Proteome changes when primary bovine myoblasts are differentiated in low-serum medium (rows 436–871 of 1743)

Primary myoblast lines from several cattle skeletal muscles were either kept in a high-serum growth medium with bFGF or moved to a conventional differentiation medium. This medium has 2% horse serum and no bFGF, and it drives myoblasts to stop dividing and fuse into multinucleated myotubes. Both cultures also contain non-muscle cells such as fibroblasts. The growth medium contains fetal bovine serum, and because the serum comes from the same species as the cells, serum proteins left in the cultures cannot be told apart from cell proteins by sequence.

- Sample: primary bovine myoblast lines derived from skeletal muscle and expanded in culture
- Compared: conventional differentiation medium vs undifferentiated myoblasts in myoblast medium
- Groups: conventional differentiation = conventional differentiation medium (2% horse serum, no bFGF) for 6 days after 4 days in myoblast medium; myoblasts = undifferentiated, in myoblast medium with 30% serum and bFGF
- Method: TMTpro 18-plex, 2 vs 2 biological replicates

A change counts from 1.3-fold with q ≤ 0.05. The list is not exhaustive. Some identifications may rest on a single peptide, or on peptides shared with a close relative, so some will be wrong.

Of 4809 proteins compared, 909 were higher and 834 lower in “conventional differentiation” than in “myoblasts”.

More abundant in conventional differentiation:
gene	protein name	fold
VDAC2	Non-selective voltage-gated ion channel VDAC2	2.3-fold
CKM	Creatine kinase M-type	2.3-fold
ANXA5	Annexin	2.3-fold
ENO3	Beta-enolase	2.3-fold
RRAS	RAS related	2.3-fold
GGTA1	N-acetyllactosaminide alpha-1,3-galactosyltransferase	2.3-fold
ATP1B4	Protein ATP1B4	2.3-fold
DMD	Dystrophin	2.3-fold
IVD	Isovaleryl-CoA dehydrogenase, mitochondrial	2.3-fold
SLC44A2	Choline transporter-like protein 2	2.3-fold
A0A3Q1N6M1	MARVEL domain-containing protein	2.3-fold
MRC2	Mannose receptor C type 2	2.3-fold
GATM	Glycine amidinotransferase, mitochondrial	2.3-fold
PLSCR4	Phospholipid scramblase	2.3-fold
ALDH3B1	Aldehyde dehydrogenase family 3 member B1	2.3-fold
MECP2	Methyl-CpG-binding protein 2	2.3-fold
ECHS1	Enoyl-CoA hydratase, mitochondrial	2.3-fold
FAH	Fumarylacetoacetase	2.2-fold
FBN1	Fibrillin-1	2.2-fold
MYOZ2	Myozenin-2	2.2-fold
TOLLIP	Toll-interacting protein	2.2-fold
MCU	Mitochondrial calcium uniporter	2.2-fold
A0A3Q1MRA1	Ryanodine receptor 1	2.2-fold
PEDS1	Plasmanylethanolamine desaturase 1	2.2-fold
NDUFC2	NADH dehydrogenase [ubiquinone] 1 subunit C2	2.2-fold
FBXO6	F-box only protein 6	2.2-fold
A0A3Q1LLK4	Uncharacterized protein	2.2-fold
ATP6V0D1	V-type proton ATPase subunit d 1	2.2-fold
PRUNE2	PRUNE2 protein	2.2-fold
AASS	Alpha-aminoadipic semialdehyde synthase, mitochondrial	2.2-fold
SVIL	Supervillin	2.2-fold
CREG1	Cellular repressor of E1A stimulated genes 1	2.2-fold
MYL6	Myosin light polypeptide 6	2.2-fold
STX12	STX12 protein	2.2-fold
TXNDC5	Thioredoxin domain-containing protein 5	2.2-fold
A0A3Q1LST7	Solute carrier family 8 member A3	2.2-fold
TCAF2	TRPM8 channel-associated factor 2	2.2-fold
ACSF2	Medium-chain acyl-CoA ligase ACSF2, mitochondrial	2.2-fold
HTRA1	Serine protease HTRA1	2.2-fold
LIMCH1	LIM and calponin homology domains 1	2.2-fold
GSTP1	Glutathione S-transferase P	2.2-fold
BIN1	Bridging integrator 1	2.2-fold
CAV1	Caveolin-1	2.2-fold
CTNNB1	Catenin beta-1	2.2-fold
F6QH17	Syndecan binding protein	2.2-fold
ALDH3A2	Aldehyde dehydrogenase	2.1-fold
GLA	Alpha-galactosidase	2.1-fold
Q58CU6	Uncharacterized protein C1orf198 homolog	2.1-fold
ADD3	Adducin 3	2.1-fold
SFXN3	Sideroflexin-3	2.1-fold
PLCD1	1-phosphatidylinositol 4,5-bisphosphate phosphodiesterase delta-1	2.1-fold
HEXA	Beta-hexosaminidase subunit alpha	2.1-fold
PLSCR3	Phospholipid scramblase	2.1-fold
CSTB	Cystatin-B	2.1-fold
ABHD14B	Putative protein-lysine deacylase ABHD14B	2.1-fold
NAGLU	N-acetyl-alpha-glucosaminidase	2.1-fold
COL3A1	Collagen alpha-1(III) chain	2.1-fold
NIBAN1	Niban apoptosis regulator 1	2.1-fold
SCP2	Sterol carrier protein 2	2.1-fold
LMOD1	LMOD1 protein	2.1-fold
ANO6	Anoctamin	2.1-fold
A0A3Q1LKB7	HRas proto-oncogene, GTPase	2.1-fold
ABCB6	ABCB6 protein	2.1-fold
AKR1A1	Aldo-keto reductase family 1 member A1	2.1-fold
GLB1L	Galactosidase beta 1 like	2.1-fold
PLCH1	Phosphoinositide phospholipase C	2.1-fold
E1BBR6	FYVE and coiled-coil domain containing 1	2.1-fold
SPG21	Maspardin	2.1-fold
ITGA7	Integrin subunit alpha 7	2.1-fold
SLC2A13	Solute carrier family 2 member 13	2.1-fold
HOMER1	Homer protein homolog 1	2.1-fold
FAHD2B	Oxaloacetate tautomerase FAHD2B, mitochondrial	2.1-fold
CAMK2D	Calcium/calmodulin-dependent protein kinase type II subunit delta	2.1-fold
A0A3Q1MUH7	Calpain 5	2.1-fold
ADAMTSL4	ADAMTS like 4	2.1-fold
TPPP3	Tubulin polymerization-promoting protein family member 3	2.1-fold
ARL6IP5	PRA1 family protein 3	2.1-fold
FH	Fumarate hydratase	2.1-fold
COQ9	Ubiquinone biosynthesis protein COQ9, mitochondrial	2.1-fold
ITGB5	Integrin beta-5	2.1-fold
DMAC2L	ATP synthase subunit s, mitochondrial	2.1-fold
ACAT1	Acetyl-CoA acetyltransferase, mitochondrial	2.1-fold
NUDT9	NUDT9 protein	2.1-fold
TPM3	Tropomyosin alpha-3 chain	2.1-fold
OBSL1	Obscurin like 1	2.1-fold
RAB4A	Ras-related protein Rab-4A	2.1-fold
ACADSB	Short/branched chain specific acyl-CoA dehydrogenase, mitochondrial	2-fold
LIPT1	Lipoyl amidotransferase LIPT1, mitochondrial	2-fold
THY1	Thy-1 cell surface antigen	2-fold
CD9	CD9 antigen	2-fold
SLC25A1	Tricarboxylate transport protein, mitochondrial	2-fold
CNRIP1	CB1 cannabinoid receptor-interacting protein 1	2-fold
NIT2	Omega-amidase NIT2	2-fold
DHDH	Trans-1,2-dihydrobenzene-1,2-diol dehydrogenase	2-fold
FLOT1	Flotillin-1	2-fold
GYG1	Glycogenin 1	2-fold
JSRP1	Junctional sarcoplasmic reticulum protein 1	2-fold
F1MPH4	Malic enzyme 3	2-fold
SH3BGR	SH3 domain binding glutamate rich protein	2-fold
PCYOX1L	Prenylcysteine oxidase 1-like	2-fold
GPC4	Glypican 4	2-fold
HP1BP3	Heterochromatin protein 1-binding protein 3	2-fold
PLD3	5'-3' exonuclease PLD3	2-fold
LGALS1	Galectin-1	2-fold
A0A3Q1NCR8	Mitochondrial carrier 1	2-fold
TGM2	Protein-glutamine gamma-glutamyltransferase 2	2-fold
RPIA	Ribose-5-phosphate isomerase	2-fold
GNS	N-acetylglucosamine-6-sulfatase	2-fold
PGM2L1	PGM2L1 protein	2-fold
BPHL	Biphenyl hydrolase like	2-fold
GPD2	Glycerol-3-phosphate dehydrogenase, mitochondrial	2-fold
RAB32	RAB32, member RAS oncogene family	2-fold
KCNN3	Potassium calcium-activated channel subfamily N member 3	2-fold
ACY1	M20_dimer domain-containing protein	2-fold
ETFB	Electron transfer flavoprotein subunit beta	2-fold
GPX7	Glutathione peroxidase 7	2-fold
AUH	AU RNA binding methylglutaconyl-CoA hydratase	2-fold
ENPP1	Ectonucleotide pyrophosphatase/phosphodiesterase 1	2-fold
SH3BGRL	Adapter SH3BGRL	2-fold
CYB5R1	NADH-cytochrome b5 reductase 1	2-fold
G3MZN2	RAB31, member RAS oncogene family	2-fold
MAP1B	Microtubule associated protein 1B	2-fold
PLA2G15	Lysosomal phospholipase A and acyltransferase	1.9-fold
RAB4B	Ras-related protein Rab-4	1.9-fold
ITGA1	Integrin subunit alpha 1	1.9-fold
SUN1	Sad1 and UNC84 domain containing 1	1.9-fold
S100A14	Protein S100-A14	1.9-fold
CAND2	TIP120 domain-containing protein	1.9-fold
DPY19L1	Dpy-19 like C-mannosyltransferase 1	1.9-fold
TM7SF3	Transmembrane 7 superfamily member 3	1.9-fold
Q2HJH3	Ester hydrolase C11orf54 homolog	1.9-fold
MICOS13	MICOS complex subunit MIC13	1.9-fold
L2HGDH	L-2-hydroxyglutarate dehydrogenase, mitochondrial	1.9-fold
MYBPH	Myosin binding protein H	1.9-fold
UCHL1	Ubiquitin carboxyl-terminal hydrolase isozyme L1	1.9-fold
DHRS7	Dehydrogenase/reductase (SDR family) member 7	1.9-fold
A0A3Q1NMN1	Fibronectin type-III domain-containing protein	1.9-fold
CLN5	Bis(monoacylglycero)phosphate synthase CLN5	1.9-fold
ACTA1	Actin, alpha skeletal muscle	1.9-fold
MYOF	Myoferlin	1.9-fold
SORBS3	Sorbin and SH3 domain containing 3	1.9-fold
CALCOCO1	Calcium-binding and coiled-coil domain-containing protein 1	1.9-fold
F1N6I9	TRIO and F-actin binding protein	1.9-fold
MYO1C	Unconventional myosin-Ic	1.9-fold
PGRMC2	Progesterone receptor membrane component 2	1.9-fold
FAM234A	Protein FAM234A	1.9-fold
ABHD11	sn-1-specific diacylglycerol lipase ABHD11	1.9-fold
EMILIN1	Elastin microfibril interfacer 1	1.9-fold
GSN	Gelsolin	1.9-fold
NDUFB8	NADH dehydrogenase [ubiquinone] 1 beta subcomplex subunit 8, mitochondrial	1.9-fold
LMBRD1	Lysosomal cobalamin transport escort protein LMBD1	1.9-fold
DVL3	Dishevelled segment polarity protein 3	1.9-fold
FLNB	Filamin B	1.9-fold
PRXL2A	Peroxiredoxin-like 2A	1.9-fold
A0A3Q1LVM0	Voltage-dependent L-type calcium channel subunit alpha	1.9-fold
TMEM43	TMEM43 protein	1.9-fold
CALD1	Non-muscle caldesmon	1.9-fold
LAMTOR1	Ragulator complex protein LAMTOR1	1.9-fold
CRABP2	Cellular retinoic acid-binding protein 2	1.9-fold
H1-0	Histone H1.0	1.9-fold
PCYOX1	Prenylcysteine oxidase 1	1.9-fold
PCCA	Propionyl-CoA carboxylase subunit alpha	1.9-fold
HAUS4	HAUS augmin like complex subunit 4	1.9-fold
NAXE	NAD(P)H-hydrate epimerase	1.9-fold
PARK7	Parkinson disease protein 7 homolog	1.9-fold
TAGLN3	Transgelin-3	1.9-fold
MACF1	Microtubule actin crosslinking factor 1	1.9-fold
NDUFV2	NADH dehydrogenase [ubiquinone] flavoprotein 2, mitochondrial	1.9-fold
INPP1	Inositol polyphosphate 1-phosphatase	1.9-fold
DLST	Dihydrolipoyllysine-residue succinyltransferase component of 2-oxoglutarate dehydrogenase complex, mitochondrial	1.9-fold
D2HGDH	D-2-hydroxyglutarate dehydrogenase, mitochondrial	1.9-fold
GLOD4	GLOD4 protein	1.9-fold
GNAQ	G protein subunit alpha q	1.9-fold
VAC14	Protein VAC14 homolog	1.9-fold
TGFBR2	TGF-beta receptor type-2	1.9-fold
VKORC1	Vitamin K epoxide reductase complex subunit 1	1.9-fold
KIAA0408	KIAA0408	1.9-fold
ACAA2	3-ketoacyl-CoA thiolase, mitochondrial	1.9-fold
HAGH	Hydroxyacylglutathione hydrolase, mitochondrial	1.9-fold
A0A3Q1ME08	Uncharacterized protein	1.9-fold
CHRDL1	Chordin like 1	1.9-fold
PYCR1	Pyrroline-5-carboxylate reductase 1, mitochondrial	1.9-fold
ABCC3	ATP binding cassette subfamily C member 3	1.8-fold
TRDN	Asp-B-Hydro_N domain-containing protein	1.8-fold
AIDA	Axin interactor, dorsalization associated	1.8-fold
ACAD8	Isobutyryl-CoA dehydrogenase, mitochondrial	1.8-fold
RAB22A	RAB22A, member RAS oncogene family	1.8-fold
RP2	Protein XRP2	1.8-fold
CORO6	Coronin	1.8-fold
TMEM65	Transmembrane protein 65	1.8-fold
CYP3A74	Cytochrome P450 3A	1.8-fold
PON2	Serum paraoxonase/arylesterase 2	1.8-fold
FAM114A1	Protein FAM114A2	1.8-fold
GLIPR2	GLI pathogenesis-related 2	1.8-fold
SNTB2	Syntrophin beta 2	1.8-fold
UAP1L1	UDP-N-acetylglucosamine pyrophosphorylase 1 like 1	1.8-fold
SLC25A21	Mitochondrial 2-oxodicarboxylate carrier	1.8-fold
REEP5	Receptor expression-enhancing protein 5	1.8-fold
SQOR	Pyr_redox_2 domain-containing protein	1.8-fold
CD47	Leukocyte surface antigen CD47	1.8-fold
ECH1	Enoyl-CoA hydratase 1	1.8-fold
SLC12A2	Solute carrier family 12 member 2	1.8-fold
HSPA1B	Heat shock 70 kDa protein 1B	1.8-fold
S100A16	Protein S100-A16	1.8-fold
TCAF1	TRPM8 channel-associated factor 1	1.8-fold
A0A3Q1MJZ3	Adaptor protein, phosphotyrosine interacting with PH domain and leucine zipper 2	1.8-fold
CCDC127	CCDC127 protein	1.8-fold
PHB1	Prohibitin 1	1.8-fold
MAPRE3	Microtubule associated protein RP/EB family member 3	1.8-fold
RAB27A	RAB27A protein	1.8-fold
ACTR5	Actin related protein 5	1.8-fold
GNA13	G protein subunit alpha 13	1.8-fold
ARL8A	ADP ribosylation factor like GTPase 8A	1.8-fold
CD151	CD151 antigen	1.8-fold
RABEP1	Rabaptin, RAB GTPase binding effector protein 1	1.8-fold
MYH9	Myosin heavy chain 9	1.8-fold
SERPINB1	Leukocyte elastase inhibitor	1.8-fold
ANK2	Ankyrin 2	1.8-fold

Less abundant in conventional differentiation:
gene name	protein	fold
NOB1	RNA-binding protein NOB1	2-fold
DDX20	DEAD-box helicase 20	2-fold
TBL3	Transducin beta-like protein 3	2-fold
RPS19BP1	Active regulator of SIRT1	2-fold
PA2G4	Proliferation-associated 2G4, 38kDa	2-fold
TXNDC9	Thioredoxin domain-containing protein 9	2-fold
PDCL3	Phosducin-like protein 3	2-fold
KNTC1	Kinetochore associated 1	2-fold
F6QXG7	GRB10 interacting GYF protein 2	1.9-fold
NAA50	N-alpha-acetyltransferase 50	1.9-fold
SLC4A1AP	FHA domain-containing protein	1.9-fold
RPL31	Large ribosomal subunit protein eL31	1.9-fold
RPL6	Large ribosomal subunit protein eL6	1.9-fold
UBE2E3	Ubiquitin-conjugating enzyme E2 E3	1.9-fold
DDX5	DEAD-box helicase 5	1.9-fold
RPL15	Large ribosomal subunit protein eL15	1.9-fold
A0A3S5ZP96	DTW domain containing 1	1.9-fold
DDX52	Probable ATP-dependent RNA helicase DDX52	1.9-fold
LSM12	Protein LSM12	1.9-fold
EMG1	EMG1 N1-specific pseudouridine methyltransferase	1.9-fold
HMGB1	High mobility group protein B1	1.9-fold
TIA1	TIA1 cytotoxic granule-associated RNA binding protein	1.9-fold
PLEKHG3	Pleckstrin homology and RhoGEF domain containing G3	1.9-fold
LTN1	Listerin E3 ubiquitin protein ligase 1	1.9-fold
NUFIP2	Nuclear FMR1 interacting protein 2	1.9-fold
SMN1	Survival motor neuron protein	1.9-fold
MBD2	Methyl-CpG binding domain protein 2	1.9-fold
ANKZF1	tRNA endonuclease ANKZF1	1.9-fold
RPS11	Small ribosomal subunit protein uS17	1.9-fold
HEATR1	HEAT repeat containing 1	1.9-fold
RPS4Y1	40S ribosomal protein S4	1.9-fold
MORF4L2	MORF4L2 protein	1.9-fold
SH3PXD2A	SH3 and PX domains 2A	1.9-fold
CCDC25	Coiled-coil domain-containing protein 25	1.9-fold
KLC2	Kinesin light chain 2	1.9-fold
SLC38A1	Solute carrier family 38 member 1	1.9-fold
RACK1	Small ribosomal subunit protein RACK1	1.9-fold
PAPSS1	3'-phosphoadenosine 5'-phosphosulfate synthase 1	1.9-fold
CCDC50	Coiled-coil domain containing 50	1.9-fold
RPL10A	Large ribosomal subunit protein uL1	1.9-fold
NIFK	MKI67 FHA domain-interacting nucleolar phosphoprotein	1.9-fold
GJA1	Gap junction alpha-1 protein	1.9-fold
MPZL1	Myelin protein zero-like protein 1	1.9-fold
GALNT1	Polypeptide N-acetylgalactosaminyltransferase 1	1.9-fold
HSP90AA1	Heat shock protein HSP 90-alpha	1.9-fold
IGFBP6	Insulin-like growth factor-binding protein 6	1.9-fold
SERBP1	SERPINE1 mRNA binding protein 1	1.9-fold
EIF4G1	Eukaryotic translation initiation factor 4 gamma 1	1.9-fold
MAP4K4	Mitogen-activated protein kinase kinase kinase kinase 4	1.9-fold
WDR74	WD repeat-containing protein 74	1.9-fold
RPS3A	Small ribosomal subunit protein eS1	1.9-fold
NOP16	Nucleolar protein 16	1.9-fold
RPL13A	Large ribosomal subunit protein uL13	1.9-fold
NOM1	Nucleolar protein with MIF4G domain 1	1.9-fold
FST	Follistatin	1.9-fold
A0A3Q1M6T0	Protein phosphatase 4 regulatory subunit 2	1.9-fold
CSDE1	Cold shock domain containing E1	1.9-fold
RPL32	Large ribosomal subunit protein eL32	1.9-fold
RPS15A	Small ribosomal subunit protein uS8	1.9-fold
A0A3Q1MKV1	CCHC-type domain-containing protein	1.9-fold
MTA2	Metastasis associated 1 family member 2	1.9-fold
SHMT2	Serine hydroxymethyltransferase, mitochondrial	1.9-fold
GCLM	Glutamate--cysteine ligase regulatory subunit	1.9-fold
NCBP2	Nuclear cap-binding protein subunit 2	1.9-fold
PIN4	Peptidyl-prolyl cis-trans isomerase NIMA-interacting 4	1.9-fold
HMGB2	High mobility group protein B2	1.9-fold
PCNP	PEST proteolytic signal-containing nuclear protein	1.9-fold
THOC2	THO complex subunit 2	1.9-fold
CMSS1	Cms1 ribosomal small subunit homolog	1.8-fold
RPS16	Small ribosomal subunit protein uS9	1.8-fold
ANP32B	Acidic leucine-rich nuclear phosphoprotein 32 family member B	1.8-fold
TBCA	Tubulin-specific chaperone A	1.8-fold
RPL21	Similar to ribosomal protein L21	1.8-fold
RRP12	Ribosomal RNA processing 12 homolog	1.8-fold
C11H9orf78	Chromosome 11 C9orf78 homolog	1.8-fold
NSUN5	NSUN5 protein	1.8-fold
UTP25	LOC510385 protein	1.8-fold
PPAN	Brix domain-containing protein	1.8-fold
SRP19	Signal recognition particle 19 kDa protein	1.8-fold
BMS1	BMS1 ribosome biogenesis factor	1.8-fold
JPT2	Jupiter microtubule associated homolog 2	1.8-fold
H1-1	Histone H1.1	1.8-fold
UTP14A	U3 small nucleolar RNA-associated protein 14 homolog A	1.8-fold
ETF1	Eukaryotic peptide chain release factor subunit 1	1.8-fold
MCL1	MCL1 protein	1.8-fold
ADIRF	Adipogenesis regulatory factor	1.8-fold
PRKCI	Protein kinase C	1.8-fold
DDX24	DDX24 protein	1.8-fold
ZFP36L1	ZFP36 ring finger protein like 1	1.8-fold
MED23	Mediator complex subunit 23	1.8-fold
CCDC43	CCDC43 protein	1.8-fold
RPL34	Ribosomal protein L34	1.8-fold
Q148I0	Leydig cell tumor 10 kDa protein homolog	1.8-fold
FASN	Fatty acid synthase	1.8-fold
SMAD5	Mothers against decapentaplegic homolog	1.8-fold
A0A3Q1M8B1	CCHC-type domain-containing protein	1.8-fold
MAPKAPK3	MAP kinase-activated protein kinase 3	1.8-fold
GFPT2	Glutamine--fructose-6-phosphate aminotransferase [isomerizing] 2	1.8-fold
HNRNPA1	Heterogeneous nuclear ribonucleoprotein A1	1.8-fold
BPNT2	Golgi-resident adenosine 3',5'-bisphosphate 3'-phosphatase	1.8-fold
PUM3	KIAA0020 protein	1.8-fold
BYSL	Bystin	1.8-fold
ACOT7	palmitoyl-CoA hydrolase	1.8-fold
HMGB3	High mobility group protein B3	1.8-fold
EPHA2	EPH receptor A2	1.8-fold
PHF6	PHD finger protein 6	1.8-fold
FOXK2	Forkhead box K2	1.8-fold
MPHOSPH10	U3 small nucleolar ribonucleoprotein protein MPP10	1.8-fold
RPS13	Small ribosomal subunit protein uS15	1.8-fold
CACYBP	Calcyclin-binding protein	1.8-fold
A0A3Q1MMH2	Uncharacterized protein	1.8-fold
EEF1G	Elongation factor 1-gamma	1.8-fold
TAP2	Antigen peptide transporter 2	1.8-fold
AACS	Acetoacetyl-CoA synthetase	1.8-fold
WDR3	WD repeat domain 3	1.8-fold
ABT1	Activator of basal transcription 1	1.8-fold
RPL11	Large ribosomal subunit protein uL5	1.8-fold
E1BJ42	ZP domain-containing protein	1.8-fold
UTP20	UTP20 small subunit processome component	1.8-fold
SQLE	Squalene epoxidase	1.8-fold
SLC30A1	Solute carrier family 30 member 1	1.8-fold
USP10	Ubiquitin carboxyl-terminal hydrolase 10	1.8-fold
NSUN2	NOP2/Sun RNA methyltransferase 2	1.8-fold
CEMIP2	Cell migration inducing hyaluronidase 2	1.8-fold
CD2BP2	CD2 cytoplasmic tail binding protein 2	1.8-fold
HSPH1	Heat shock protein 105 kDa	1.8-fold
MYBBP1A	MYB binding protein 1a	1.8-fold
DACH1	Dachshund family transcription factor 1	1.8-fold
RPL8	Large ribosomal subunit protein uL2	1.8-fold
PGS1	CDP-diacylglycerol--glycerol-3-phosphate 3-phosphatidyltransferase, mitochondrial	1.8-fold
RPL24	Large ribosomal subunit protein eL24	1.8-fold
FGF2	Fibroblast growth factor 2	1.8-fold
DIS3	DIS3 homolog, exosome endoribonuclease and 3'-5' exoribonuclease	1.8-fold
DDX3X	DEAD-box helicase 3 X-linked	1.8-fold
EIF5A	Eukaryotic translation initiation factor 5A-1	1.8-fold
ZC3H15	Zinc finger CCCH domain-containing protein 15	1.8-fold
DDI2	DNA damage inducible 1 homolog 2	1.8-fold
PDAP1	PDGFA associated protein 1	1.8-fold
PAG1	Phosphoprotein membrane anchor with glycosphingolipid microdomains 1	1.8-fold
SMAP	Small acidic protein	1.8-fold
RPS5	Small ribosomal subunit protein uS7	1.8-fold
RPL13	Large ribosomal subunit protein eL13	1.8-fold
DAXX	Death domain associated protein	1.8-fold
UTP6	UTP6 small subunit processome component	1.7-fold
MOCS3	Adenylyltransferase and sulfurtransferase MOCS3	1.7-fold
CLIP1	CAP-Gly domain containing linker protein 1	1.7-fold
MED24	Mediator complex subunit 24	1.7-fold
RPL27	Large ribosomal subunit protein eL27	1.7-fold
TIMM17A	Mitochondrial import inner membrane translocase subunit TIM17	1.7-fold
PAK4	Non-specific serine/threonine protein kinase	1.7-fold
RPL26	Large ribosomal subunit protein uL24	1.7-fold
RPA1	Replication protein A subunit	1.7-fold
CTBP2	C-terminal-binding protein 2	1.7-fold
RPS6	Small ribosomal subunit protein eS6	1.7-fold
MSH6	DNA mismatch repair protein	1.7-fold
A0A3Q1MGI8	Ribonucleoside-diphosphate reductase	1.7-fold
F2Z4J7	Chromobox 5	1.7-fold
PPAT	Amidophosphoribosyltransferase	1.7-fold
A0A3Q1LVA2	Branched-chain-amino-acid aminotransferase	1.7-fold
ANKH	ANKH inorganic pyrophosphate transport regulator	1.7-fold
QKI	KH domain-containing RNA-binding protein QKI	1.7-fold
A0A3Q1LVC2	Tyrosine-protein phosphatase non-receptor type substrate 1	1.7-fold
ODF2	Outer dense fiber protein 2	1.7-fold
THADA	THADA armadillo repeat containing	1.7-fold
NUDCD1	NudC domain containing 1	1.7-fold
RPL37	Large ribosomal subunit protein eL37	1.7-fold
HSPA8	Heat shock cognate 71 kDa protein	1.7-fold
LOC532875	AAA domain-containing protein	1.7-fold
WDR75	WD repeat domain 75	1.7-fold
ING4	Inhibitor of growth protein 4	1.7-fold
G3BP1	Ras GTPase-activating protein-binding protein 1	1.7-fold
A0A3Q1M7X4	WD repeat domain, phosphoinositide interacting 1	1.7-fold
UTP11	U3 small nucleolar RNA-associated protein 11	1.7-fold
CAPRIN1	Caprin-1	1.7-fold
SUPT16H	SPT16 homolog, facilitates chromatin remodeling subunit	1.7-fold
ACACA	Acetyl-CoA carboxylase 1	1.7-fold
SNRPA1	SNRPA1 protein	1.7-fold
RPL9	Large ribosomal subunit protein uL6	1.7-fold
FTSJ3	pre-rRNA processing protein FTSJ3	1.7-fold
EIF3C	Eukaryotic translation initiation factor 3 subunit C	1.7-fold
NVL	Nuclear VCP like	1.7-fold
SNAP29	Synaptosomal-associated protein 29	1.7-fold
RBM19	RNA binding motif protein 19	1.7-fold
TOP1	DNA topoisomerase I	1.7-fold
RPS8	Small ribosomal subunit protein eS8	1.7-fold
SPAG7	Sperm-associated antigen 7	1.7-fold
A0A0A0MPA0	SERPIN domain-containing protein	1.7-fold
MICALL2	MICAL like 2	1.7-fold
GRK2	Beta-adrenergic receptor kinase 1	1.7-fold
RPL5	Large ribosomal subunit protein uL18	1.7-fold
KIF15	Kinesin family member 15	1.7-fold
UBAP2L	UBAP2L protein	1.7-fold
RPS28	Small ribosomal subunit protein eS28	1.7-fold
BOP1	Ribosome biogenesis protein BOP1	1.7-fold
SOX9	SRY-box transcription factor 9	1.7-fold
UBA2	SUMO-activating enzyme subunit 2	1.7-fold
XPO6	Exportin 6	1.7-fold
QSOX2	Sulfhydryl oxidase	1.7-fold
CIAPIN1	Anamorsin	1.7-fold
RPL19	Large ribosomal subunit protein eL19	1.7-fold
PSME3	Proteasome activator subunit 3	1.7-fold
FBLN1	Fibulin-1	1.7-fold
RPS17	40S ribosomal protein S17	1.7-fold
UTP3	UTP3, small subunit processome component	1.7-fold
A0A3S5ZPH1	SURP and G-patch domain containing 1	1.7-fold
A0A3S5ZPM7	Nucleolar and coiled-body phosphoprotein 1	1.7-fold
TTC4	Tetratricopeptide repeat protein 4	1.7-fold
RPL17	Large ribosomal subunit protein uL22	1.7-fold
RPL35A	Large ribosomal subunit protein eL33	1.7-fold
A0A3Q1LR67	Uncharacterized protein	1.7-fold
KARS1	Lysine--tRNA ligase	1.7-fold
U2AF1	Splicing factor U2AF 35 kDa subunit	1.7-fold
DDX18	RNA helicase	1.7-fold
MXRA8	Matrix remodeling-associated protein 8	1.7-fold
RPL3	Large ribosomal subunit protein uL3	1.7-fold
DSE	Dermatan-sulfate epimerase	1.7-fold
OGFOD1	Prolyl 3-hydroxylase OGFOD1	1.7-fold
HDGF	Hepatoma-derived growth factor	1.7-fold